# Plasma metabolites of young wild female North American red squirrels (positive-mode LC-MS)

Plasma from young female red squirrels (Tamiasciurus hudsonicus) living in a wild population that is monitored across each animal's lifetime was analysed as a reference for comparison with very old individuals. Untargeted reversed-phase LC-MS in positive ion mode was used, which picks up amino acids, carnitines, lysophospholipids and other basic or neutral compounds.

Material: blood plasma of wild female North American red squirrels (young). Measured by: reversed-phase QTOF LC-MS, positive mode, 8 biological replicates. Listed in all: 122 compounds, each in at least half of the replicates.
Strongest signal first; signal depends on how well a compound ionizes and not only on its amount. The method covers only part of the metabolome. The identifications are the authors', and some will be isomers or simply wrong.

Isoleucine; LPC 16:0; Tryptophan: seen in 7 of 8; Tyrosine; N-Amidinoaspartic acid; Methionine; Hypoxanthine; 1-Methylxanthine: seen in 7 of 8; Inosine; 3-Hydroxy-3-methylglutaric acid; Mannitol: seen in 7 of 8; Glucose; 5-Aminopentanoic acid.
Phenylacetic acid: seen in 6 of 8; Deoxycholic acid; LPC 20:0; Kynurenine; Cholesterol; PC 16:0_18:0; Acetylcarnitine; SM 18:1;O2/24:0; Pantothenic acid; 3-Dehydroxycarnitine: seen in 5 of 8; CAR 3:0 (tentative); N-Acetylserine; LPE 18:0.
Pyroglutamic acid; Glutamic acid; Isobutyrylcarnitine (tentative); Citric acid; Xanthine: seen in 5 of 8; Proline: seen in 7 of 8; Guanosine; trans-4-Hydroxyproline: seen in 6 of 8; Valine: seen in 6 of 8; Sucrose; Glucuronic acid: seen in 7 of 8; Nicotinamide; Homogentisic acid: seen in 5 of 8.
MG 18:1; Phenylalanine; Taurochenodeoxycholic acid: seen in 7 of 8; Isovalerylcarnitine (tentative): seen in 7 of 8; CAR 12:0: seen in 7 of 8; Adipic acid: seen in 6 of 8; Uric acid: seen in 6 of 8; Creatine: seen in 4 of 8; Lysine; 3-Methoxytyrosine; Elaidic acid; Indole-3-acetaldehyde: seen in 7 of 8; GDP-fucose: seen in 7 of 8.
Oleamide: seen in 7 of 8; 5'-Methylthioadenosine: seen in 7 of 8; N-Acetylmethionine: seen in 7 of 8; Oleic acid; alpha-Tocopherol: seen in 7 of 8; Galactosamine; delta-Valerolactone; Glutamine: seen in 7 of 8; Citrulline: seen in 7 of 8; Carnitine; Spermidine: seen in 6 of 8; Threonine: seen in 6 of 8; Cholesterol sulfate: seen in 5 of 8.
Uridine: seen in 7 of 8; Leukotriene B4; Ornithine: seen in 7 of 8; Raffinose: seen in 7 of 8; 5-Hydroxytryptophan: seen in 5 of 8; Cystathionine: seen in 7 of 8; Ophthalmic acid: seen in 5 of 8; UMP: seen in 5 of 8; gamma-Linolenic acid; Methyl beta-D-galactoside; Glucose 6-phosphate: seen in 6 of 8; Nicotinic acid: seen in 6 of 8; Desmosterol.
Guanine: seen in 6 of 8; N-Acetylleucine: seen in 7 of 8; 4-Acetamidobutanoic acid: seen in 6 of 8; Asparagine: seen in 5 of 8; Glutarylcarnitine (tentative): seen in 6 of 8; Arginine; Thymidine: seen in 7 of 8; Choline: seen in 7 of 8; Protoporphyrin IX: seen in 7 of 8; CAR 12:1 (tentative): seen in 4 of 8; Allantoin: seen in 7 of 8; N-Acetylglucosamine: seen in 6 of 8; CAR 14:0 (tentative): seen in 4 of 8.
Cystine: seen in 6 of 8; 4-Methyl-2-oxovaleric acid: seen in 4 of 8; CAR 20:0 (tentative): seen in 7 of 8; Cysteic acid: seen in 4 of 8; CAR 10:0 (tentative): seen in 4 of 8; 1-Methyladenosine: seen in 6 of 8; CAR 18:0 (tentative): seen in 6 of 8; 3-(4-Hydroxyphenyl)lactic acid: seen in 5 of 8; Eicosenoylcarnitine (tentative): seen in 4 of 8; N-Acetylglutamic acid: seen in 6 of 8; Spermine: seen in 6 of 8; Xanthosine: seen in 5 of 8; Aspartic acid: seen in 4 of 8.
Phosphocholine: seen in 6 of 8; Glycerophosphocholine: seen in 5 of 8; Histidine: seen in 6 of 8; Estrone: seen in 7 of 8; 1-Methylnicotinamide; MG 14:0: seen in 4 of 8; Stachyose: seen in 5 of 8; dUMP: seen in 4 of 8; Phosphoethanolamine: seen in 4 of 8; Deoxyuridine: seen in 4 of 8; Glycolithocholic acid: seen in 4 of 8; 3-Hydroxyanthranilic acid: seen in 5 of 8; 3-Methylhistidine or 1-Methylhistidine: seen in 5 of 8.
Norepinephrine: seen in 5 of 8; Homocystine: seen in 4 of 8; Selenomethionine: seen in 4 of 8; 4-Hydroxybenzaldehyde: seen in 4 of 8; Nicotinamide mononucleotide: seen in 4 of 8.

Isoleucine, the lysophosphatidylcholine LPC 16:0 and tryptophan are the strongest signals, and a series of acylcarnitines, including acetylcarnitine and short branched-chain species, reflects fatty acid and amino acid oxidation. Plant-derived compounds such as mannitol and sucrose appear as well, which likely reflects the animals' diet. Several names in the lower part of the list are tentative assignments from an untargeted screen.